# Arabidopsis thaliana Early nodulin-like protein 14 (ENODL14)

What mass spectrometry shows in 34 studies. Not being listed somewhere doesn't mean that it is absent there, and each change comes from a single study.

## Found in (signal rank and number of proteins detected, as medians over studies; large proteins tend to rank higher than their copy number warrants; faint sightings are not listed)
root | rank 820 of 7100 (4 studies, 370 to 1700)
rosette | rank 740 of 3800 (3 studies, 580 to 1700)
shoot | rank 940 of 6000 (3 studies, 570 to 2000)
dry seed | rank 880 of 2800 (1 study)
embryo | rank 820 of 1900 (1 study)
seedling | rank 1400 of 4900 (11 studies, middle half 1400 to 1600)
seed | rank 1900 of 7800 (1 study)
leaf | rank 1300 of 3200 (4 studies, 1100 to 1500)
leaf epidermis | rank 1700 of 3700 (1 study)
whole plant | rank 2300 of 4800 (4 studies, 1200 to 4800)
leaf epidermis (Arabidopsis thaliana with Fusarium graminearum) | rank 2200 of 3600 (1 study)

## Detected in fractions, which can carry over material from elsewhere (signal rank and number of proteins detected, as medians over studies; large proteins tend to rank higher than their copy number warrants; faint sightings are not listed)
seedling, culture medium | rank 36 of 140 (1 study)
seed, monosomes | rank 620 of 6300 (1 study)
rosette, apoplast | rank 230 of 820 (1 study)
seed, polysomes | rank 690 of 5300 (1 study)
cultured cells, clathrin-coated vesicles | rank 1000 of 3400 (1 study)

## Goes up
Cvi-0 vs Col-0, imbibed seeds, monosomal fraction, in seeds of Arabidopsis thaliana accession Cvi-0 vs seeds of Arabidopsis thaliana accession Col-0: 2.4x (n=3)
48 h white light vs 0 h (etiolated), in whole seedlings of Arabidopsis thaliana Col-0 grown 3 days in the dark: 1.6x (n=3)
72 h white light vs 0 h (etiolated), in whole seedlings of Arabidopsis thaliana Col-0 grown 3 days in the dark: 1.6x (n=3)
96 h white light vs 0 h (etiolated), in whole seedlings of Arabidopsis thaliana Col-0 grown 3 days in the dark: 1.6x (n=3)
carbon starvation vs control with carbon, in Arabidopsis thaliana Col-0 plants: 1.8x (n=4)
nitrogen starvation vs control with nitrogen, in Arabidopsis thaliana Col-0 plants: 1.6x (n=4)
nitrogen starvation vs control with nitrogen, in atg7 knockout, in Arabidopsis thaliana plants: 1.9x (n=4)
carbon starvation vs control with carbon, in atg8 nine-gene mutant, in Arabidopsis thaliana plants: 1.6x (n=4)

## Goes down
ciaf1-1 mutant vs wild type Col-0, in leaves of mature rosette of Arabidopsis thaliana: 1.3x (n=2)
8 h high light vs normal light, in leaves of 5-week-old Arabidopsis thaliana Col-0 plants: 1.6x (n=4)
imbibed (48 h) vs after-ripened seeds, monosomal fraction, in seeds of Arabidopsis thaliana accession Cvi-0: 1.7x (n=3)
150 mM NaCl for 2 days vs untreated, in Col-0, in seedlings of Arabidopsis thaliana Col-0: 4.4x (n=3)
lincomycin vs untreated, in Col-0, in 6-day-old Arabidopsis thaliana Col-0 seedlings: 1.8x (n=3)